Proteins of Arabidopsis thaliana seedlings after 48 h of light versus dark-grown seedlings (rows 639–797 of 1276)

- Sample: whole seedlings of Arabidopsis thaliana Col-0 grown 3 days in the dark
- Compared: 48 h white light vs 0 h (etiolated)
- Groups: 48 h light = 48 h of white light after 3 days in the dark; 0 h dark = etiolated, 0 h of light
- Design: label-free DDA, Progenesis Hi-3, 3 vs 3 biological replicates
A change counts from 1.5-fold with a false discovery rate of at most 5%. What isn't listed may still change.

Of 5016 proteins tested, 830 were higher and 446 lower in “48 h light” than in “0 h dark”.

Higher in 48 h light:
PHOT2 (Phototropin-2) [P93025]: 4.5x, 3/3 agree; MES2 (Methylesterase 2) [O80476]: 4.5x, 3/3 agree; CHLI2 (Magnesium-chelatase subunit ChlI-2, chloroplastic) [Q5XF33]: 4.5x, 3/3 agree; AT5G42760.1: 4.4x, 3/3 agree; At1g60000 (AT1G60000 protein) [AT1G60000]: 4.4x, 3/3 agree; UGT73C5 (UDP-glycosyltransferase 73C5) [Q9ZQ94]: 4.4x, 3/3 agree; CYP74A (Allene oxide synthase, chloroplastic) [Q96242]: 4.4x, 3/3 agree; CLPD (Chaperone protein ClpD, chloroplastic) [P42762]: 4.4x, 3/3 agree; At1g29660 (GDSL esterase/lipase At1g29660) [Q9C7N5]: 4.4x, 3/3 agree; GER3 (Germin-like protein subfamily 3 member 3) [P94072]: 4.4x, 3/3 agree; HOL1 (Thiocyanate methyltransferase 1) [Q0WP12]: 4.4x, 3/3 agree; HCF244 (Protein HIGH CHLOROPHYLL FLUORESCENCE PHENOTYPE 244, chloroplastic) [O65502]: 4.3x, 3/3 agree; NIA2 (Nitrate reductase [NADH] 2) [P11035]: 4.3x, 3/3 agree; DEGP2 (Protease Do-like 2, chloroplastic) [O82261]: 4.3x, 3/3 agree; RPL6 (Large ribosomal subunit protein uL6c) [O23049]: 4.3x, 3/3 agree; CYP97A3 (Protein LUTEIN DEFICIENT 5, chloroplastic) [Q93VK5]: 4.3x, 3/3 agree; At3g59780 (Rhodanese/Cell cycle control phosphatase superfamily protein) [AT3G59780]: 4.3x, 3/3 agree; UBA2A (UBP1-associated protein 2A) [Q9LES2]: 4.3x, 3/3 agree; TL20.3 (Thylakoid lumenal protein TL20.3, chloroplastic) [Q8H1Q1]: 4.2x, 3/3 agree; PGMP (Phosphoglucomutase, chloroplastic) [Q9SCY0]: 4.2x, 3/3 agree; GWD1/GWD2 (Alpha-glucan water dikinase 1, chloroplastic) [Q9SAC6]: 4.2x, 3/3 agree; PPD1 (PsbP domain-containing protein 1, chloroplastic) [O23403]: 4.2x, 3/3 agree; HCF173 (Protein HIGH CHLOROPHYLL FLUORESCENCE PHENOTYPE 173, chloroplastic) [Q8W4D6]: 4.2x, 3/3 agree; PTC52 (Protochlorophyllide-dependent translocon component 52, chloroplastic) [Q8W496]: 4.2x, 3/3 agree; CRRSP38 (Cysteine-rich repeat secretory protein 38) [Q9LRJ9]: 4.2x, 3/3 agree.
B''BETA/B''GAMMA (Serine/threonine protein phosphatase 2A regulatory subunit B''beta) [Q5QIT3]: 4.2x, 3/3 agree; IF3-2 (Translation initiation factor IF3-2, chloroplastic) [O82234]: 4.2x, 3/3 agree; At1g32220 (Uncharacterized protein At1g32220, chloroplastic) [Q9FVR6]: 4.1x, 3/3 agree; rpoA (DNA-directed RNA polymerase subunit alpha) [P56762]: 4.1x, 3/3 agree; ADG2 (Glucose-1-phosphate adenylyltransferase large subunit 1, chloroplastic) [P55229]: 4.1x, 3/3 agree; LFNR2 (Ferredoxin--NADP reductase, leaf isozyme 2, chloroplastic) [Q8W493]: 4.1x, 3/3 agree; TIC22 (Protein TIC 22, chloroplastic) [Q9SZB2]: 4.1x, 3/3 agree; RH3 (DEAD-box ATP-dependent RNA helicase 3, chloroplastic) [Q8L7S8]: 4.1x, 3/3 agree; CHLI1 (Magnesium-chelatase subunit ChlI-1, chloroplastic) [P16127]: 4x, 3/3 agree; FC2 (Ferrochelatase-2, chloroplastic) [O04921]: 4x, 3/3 agree; AT1G45201.1: 4x, 3/3 agree; GSL-OH (Probable 2-oxoacid dependent dioxygenase) [Q9SKK4]: 4x, 3/3 agree; CAD7/CAD8 (Cinnamyl alcohol dehydrogenase 7) [Q02971]: 4x, 3/3 agree; LPA3 (Protein LPA3) [Q8H0W0]: 4x, 3/3 agree; SHM1 (Serine hydroxymethyltransferase 1, mitochondrial) [Q9SZJ5]: 4x, 3/3 agree; CLPC2 (Chaperone protein ClpC2, chloroplastic) [Q9SXJ7]: 4x, 3/3 agree; ATHX (Thioredoxin X, chloroplastic) [Q8LD49]: 4x, 3/3 agree; GLN2 (Glutamine synthetase, chloroplastic/mitochondrial) [Q43127]: 4x, 3/3 agree; HSP70-7 (Heat shock 70 kDa protein 7, chloroplastic) [Q9LTX9]: 4x, 3/3 agree; CRR6 (Protein CHLORORESPIRATORY REDUCTION 6, chloroplastic) [O82258]: 3.9x, 3/3 agree; PDX11 (Pyridoxal 5'-phosphate synthase subunit PDX1.1) [O80448]: 3.9x, 3/3 agree; At5g46420 (Uncharacterized protein At5g46420) [AT5G46420]: 3.9x, 3/3 agree; FKBP20-2 (Peptidyl-prolyl cis-trans isomerase FKBP20-2, chloroplastic) [Q0WRJ7]: 3.9x, 3/3 agree; AMI1 (Amidase 1) [Q9FR37]: 3.9x, 3/3 agree; ZDS1 (Zeta-carotene desaturase, chloroplastic/chromoplastic) [Q38893]: 3.9x, 3/3 agree.
RIBA2 (Monofunctional riboflavin biosynthesis protein RIBA 2, chloroplastic) [Q6NLQ7]: 3.9x, 3/3 agree; CHL (Chloroplastic lipocalin) [Q9STS7]: 3.9x, 3/3 agree; At4g11860 (Uncharacterized protein AT4g11860) [AT4G11860]: 3.9x, 3/3 agree; At4g16180 (Uncharacterized protein) [AT4G16180]: 3.9x, 3/3 agree; HSP70-6 (Heat shock 70 kDa protein 6, chloroplastic) [Q9STW6]: 3.9x, 3/3 agree; PAP8 (Probable plastid-lipid-associated protein 8, chloroplastic) [Q941D3]: 3.9x, 3/3 agree; AT4G08810.1: 3.8x, 3/3 agree; DJA6 (Chaperone protein dnaJ A6, chloroplastic) [Q9SJZ7]: 3.8x, 3/3 agree; At2g26340 (Expressed protein) [AT2G26340]: 3.8x, 3/3 agree; FKBP16-3 (Peptidyl-prolyl cis-trans isomerase FKBP16-3, chloroplastic) [O22870]: 3.8x, 3/3 agree; At4g33760 (Aspartate--tRNA ligase, chloroplastic/mitochondrial) [F4JJT9]: 3.8x, 3/3 agree; SBE2.2 (1,4-alpha-glucan-branching enzyme 2-2, chloroplastic/amyloplastic) [Q9LZS3]: 3.8x, 3/3 agree; NIR1 (Ferredoxin--nitrite reductase, chloroplastic) [Q39161]: 3.8x, 3/3 agree; At1g07700 (Thioredoxin-like 4, chloroplastic) [Q9C5C5]: 3.8x, 3/3 agree; PU1 (Pullulanase 1, chloroplastic) [Q8GTR4]: 3.8x, 3/3 agree; GLUTRBP (Glutamyl-tRNA reductase-binding protein, chloroplastic) [Q9LU39]: 3.8x, 3/3 agree; LHCA5 (Photosystem I chlorophyll a/b-binding protein 5, chloroplastic) [Q9C639]: 3.8x, 3/3 agree; FBA5 (Fructose-bisphosphate aldolase 5, cytosolic) [O65581]: 3.7x, 3/3 agree; rps3 (Small ribosomal subunit protein uS3c) [P56798]: 3.7x, 3/3 agree; At4g11175 (Translation initiation factor IF-1, chloroplastic) [O82499]: 3.7x, 3/3 agree; At1g62780 (Dimethylallyl, adenosine tRNA methylthiotransferase) [AT1G62780]: 3.7x, 3/3 agree; WHY1 (Single-stranded DNA-binding protein WHY1, chloroplastic) [Q9M9S3]: 3.7x, 3/3 agree; At1g74640 (Alpha/beta-Hydrolases superfamily protein) [AT1G74640]: 3.7x, 3/3 agree; HEMB1 (Delta-aminolevulinic acid dehydratase 1, chloroplastic) [Q9SFH9]: 3.7x, 3/3 agree; F6'H2/F6'H1 (Feruloyl CoA ortho-hydroxylase 2) [Q9C899]: 3.7x, 3/3 agree.
At5g47840 (Adenylate kinase 2, chloroplastic) [Q9FIJ7]: 3.7x, 3/3 agree; FFC (Signal recognition particle subunit SRP54, chloroplastic) [P37107]: 3.7x, 3/3 agree; At5g57040 (VOC domain-containing protein) [AT5G57040]: 3.7x, 3/3 agree; RAF1.2 (Rubisco accumulation factor 1.2, chloroplastic) [Q9SR19]: 3.7x, 3/3 agree; JAL11 (Jacalin-related lectin 11) [Q5XF82]: 3.7x, 3/3 agree.

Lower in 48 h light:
CGR3 (Probable pectin methylesterase CGR3) [Q0WPN7]: 1.9x, 3/3 agree; UGD2 (UDP-glucose 6-dehydrogenase 2) [Q9LIA8]: 1.9x, 3/3 agree; RH47 (DEAD-box ATP-dependent RNA helicase 47, mitochondrial) [Q8W4E1]: 1.9x, 3/3 agree; CYTB5-B (Cytochrome b5 isoform B) [O48845]: 1.9x, 3/3 agree; KOR/At2g32990/At3g43860 (Endoglucanase 25) [Q38890]: 1.9x, 3/3 agree; CATHB3 (Cathepsin B-like protease 3) [Q94K85]: 1.9x, 3/3 agree; PP16-2 (16 kDa phloem protein 2) [Q9C8S6]: 1.9x, 3/3 agree; SAM1 (S-adenosylmethionine synthase 1) [P23686]: 1.9x, 3/3 agree; MPC4 (Mitochondrial pyruvate carrier 4) [O49636]: 1.8x, 3/3 agree; IMPA4 (Importin subunit alpha-4) [O80480]: 1.8x, 3/3 agree; UGT73B4 (UDP-glycosyltransferase 73B4) [Q7Y232]: 1.8x, 3/3 agree; GRXC1 (Glutaredoxin-C1) [Q8L8T2]: 1.8x, 3/3 agree; PIMT1 (Protein-L-isoaspartate O-methyltransferase 1) [Q42539]: 1.8x, 3/3 agree; FIM5/FIM1/FIM2 (Fimbrin-5) [Q9FKI0]: 1.8x, 3/3 agree; At5g14240 (Uncharacterized protein At5g14240) [AT5G14240]: 1.8x, 3/3 agree; UBP6 (Ubiquitin carboxyl-terminal hydrolase 6) [Q949Y0]: 1.8x, 3/3 agree; ACX1 (Peroxisomal acyl-coenzyme A oxidase 1) [O65202]: 1.8x, 3/3 agree; CYTB5-D (Cytochrome B5 isoform D) [Q9ZWT2]: 1.8x, 3/3 agree; RHM1 (Trifunctional UDP-glucose 4,6-dehydratase/UDP-4-keto-6-deoxy-D-glucose 3,5-epimerase/UDP-4-keto-L-rhamnose-reductase RHM1) [Q9SYM5]: 1.8x, 3/3 agree; PPI1 (Proton pump-interactor 1) [O23144]: 1.8x, 3/3 agree; CSY4/CSY5 (Citrate synthase 4, mitochondrial) [P20115]: 1.8x, 3/3 agree; At3g03320 (ASCH domain-containing protein) [AT3G03320]: 1.8x, 3/3 agree; TMN2 (Transmembrane 9 superfamily member 2) [Q940S0]: 1.8x, 3/3 agree; LSM2 (Sm-like protein LSM2) [Q1H595]: 1.8x, 3/3 agree; BCHC2 (BEACH domain-containing protein C2) [F4IG73]: 1.8x, 3/3 agree; SAM2 (S-adenosylmethionine synthase 2) [P17562]: 1.8x, 3/3 agree; OST1B (Dolichyl-diphosphooligosaccharide--protein glycosyltransferase subunit 1B) [Q9ZUA0]: 1.8x, 3/3 agree; TIL (Temperature-induced lipocalin-1) [Q9FGT8]: 1.8x, 3/3 agree; PME17 (Probable pectinesterase/pectinesterase inhibitor 17) [O22149]: 1.8x, 3/3 agree.
MSD2 (Superoxide dismutase [Mn] 2, mitochondrial) [Q9LYK8]: 1.8x, 3/3 agree; APA3 (Aspartic proteinase A3) [Q9XEC4]: 1.8x, 3/3 agree; COX5B-2 (Cytochrome c oxidase subunit 5b-2, mitochondrial) [Q9SSB8]: 1.8x, 3/3 agree; At3g16190 (Probable inactive nicotinamidase At3g16190) [Q93Z51]: 1.8x, 3/3 agree; IDH5 (Isocitrate dehydrogenase [NAD] catalytic subunit 5, mitochondrial) [Q945K7]: 1.8x, 3/3 agree; At5g12940 (Leucine-rich repeat-containing N-terminal plant-type domain-containing protein) [AT5G12940]: 1.8x, 3/3 agree; DEX1 (Protein DEFECTIVE IN EXINE FORMATION 1) [F4IYM4]: 1.8x, 3/3 agree; At5g46580 (Pentatricopeptide repeat-containing protein At5g46580, chloroplastic) [Q9LS25]: 1.8x, 3/3 agree; At1g56580 ((thale cress) hypothetical protein) [AT1G56580]: 1.8x, 3/3 agree; CAP1 (Cyclase-associated protein 1) [O65902]: 1.8x, 3/3 agree; GSNAP (Gamma-soluble NSF attachment protein) [Q9SPE5]: 1.8x, 3/3 agree; SBT1.8 (Subtilisin-like protease SBT1.8) [Q9ZUF6]: 1.8x, 3/3 agree; URH2 (Probable uridine nucleosidase 2) [Q8LAC4]: 1.8x, 3/3 agree; PIRL9 (Plant intracellular Ras-group-related LRR protein 9) [Q8VYG9]: 1.8x, 3/3 agree; At1g29470/At3g51070 (Probable methyltransferase PMT24) [Q6NPR7]: 1.8x, 3/3 agree; SCPL20/SCPL21 (Serine carboxypeptidase-like 20) [Q8L7B2]: 1.8x, 3/3 agree; CER2 (Protein ECERIFERUM 2) [Q39048]: 1.8x, 3/3 agree; NRS/ER (Bifunctional dTDP-4-dehydrorhamnose 3,5-epimerase/dTDP-4-dehydrorhamnose reductase) [Q9LQ04]: 1.8x, 3/3 agree; UMK3 (UMP-CMP kinase 3) [O04905]: 1.7x, 3/3 agree; GPX8 (Probable glutathione peroxidase 8) [Q8LBU2]: 1.7x, 3/3 agree; CDA1 (Cytidine deaminase 1) [O65896]: 1.7x, 3/3 agree; At1g55890 (Small ribosomal subunit protein mS78 (rPPR3a)) [Q9LG23]: 1.7x, 3/3 agree; CSY3 (Citrate synthase 3, peroxisomal) [Q9SJH7]: 1.7x, 3/3 agree; At3g17940 (Aldose 1-epimerase) [AT3G17940]: 1.7x, 3/3 agree; At4g15640 (Adenylyl cyclase) [AT4G15640]: 1.7x, 3/3 agree; LACS6 (Long chain acyl-CoA synthetase 6, peroxisomal) [Q8LPS1]: 1.7x, 3/3 agree; ECR (Very-long-chain enoyl-CoA reductase) [Q9M2U2]: 1.7x, 3/3 agree; DRP1A (Phragmoplastin DRP1A) [P42697]: 1.7x, 3/3 agree; RABF2A (Ras-related protein RABF2a) [P31582]: 1.7x, 3/3 agree.
UAH (Ureidoglycolate hydrolase) [Q8VXY9]: 1.7x, 3/3 agree; TUBB4 (Tubulin beta-4 chain) [P24636]: 1.7x, 3/3 agree; AT3G53990.1: 1.7x, 3/3 agree; AT3G28290.1: 1.7x, 3/3 agree; ORP3B (Oxysterol-binding protein-related protein 3B) [Q9SR33]: 1.7x, 3/3 agree; RAD23D (Ubiquitin receptor RAD23d) [Q84L30]: 1.7x, 3/3 agree; At1g04430 (Probable methyltransferase PMT8) [Q940J9]: 1.7x, 3/3 agree; At1g64650 (Molybdate-anion transporter) [AT1G64650]: 1.7x, 3/3 agree; CIB22 (NADH dehydrogenase [ubiquinone] 1 beta subcomplex subunit 9) [Q945M1]: 1.7x, 3/3 agree; PDIL5-1 (Protein disulfide-isomerase 5-1) [Q8GYD1]: 1.7x, 3/3 agree; RPS27AA (Ubiquitin-ribosomal protein eS31z fusion protein) [P59271]: 1.7x, 3/3 agree; RUB1/RUB2/UBQ12/… (Ubiquitin-NEDD8-like protein RUB1) [Q9SHE7]: 1.7x, 3/3 agree; At1g66680 (AR401) [AT1G66680]: 1.7x, 3/3 agree; ATXR2 (Histone-lysine N-methyltransferase ATXR2) [Q5PP37]: 1.7x, 3/3 agree; VCS (Enhancer of mRNA-decapping protein 4) [Q9LTT8]: 1.7x, 3/3 agree; LACS7 (Long chain acyl-CoA synthetase 7, peroxisomal) [Q8LKS5]: 1.7x, 3/3 agree; OBAP2C (Oil body-associated protein 2C) [Q9C7N3]: 1.7x, 3/3 agree; GRXC4 (Glutaredoxin-C4) [Q8LFQ6]: 1.7x, 3/3 agree; TMN8 (Transmembrane 9 superfamily member 8) [F4KIB2]: 1.7x, 3/3 agree; AT1G10630.1: 1.7x, 3/3 agree; PDIL1-2 (Protein disulfide isomerase-like 1-2) [Q9SRG3]: 1.7x, 3/3 agree.